**UBA domain containing 2 (UBAC2), Canis lupus**

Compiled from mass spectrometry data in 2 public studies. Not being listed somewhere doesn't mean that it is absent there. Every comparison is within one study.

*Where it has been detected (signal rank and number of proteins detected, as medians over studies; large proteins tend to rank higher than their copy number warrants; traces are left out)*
• endothelial colony-forming cells; #4100 of 7200 (1 study)

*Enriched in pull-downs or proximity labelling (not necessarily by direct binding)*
• claudin 15 pull-down vs GFP alone — anti-GFP pull-downs from MDCK-C7 cells expressing tagged human claudins or GFP — 2.9-fold (n=4)
• claudin 18.2 pull-down vs GFP alone — anti-GFP pull-downs from MDCK-C7 cells expressing tagged human claudins or GFP — quantified only in Claudin 18.2 (n=4)
• claudin 2 pull-down vs GFP alone — anti-GFP pull-downs from MDCK-C7 cells expressing tagged human claudins or GFP — quantified only in Claudin 2 (n=4)
• claudin 24 pull-down vs GFP alone — anti-GFP pull-downs from MDCK-C7 cells expressing tagged human claudins or GFP — quantified only in Claudin 24 (n=4)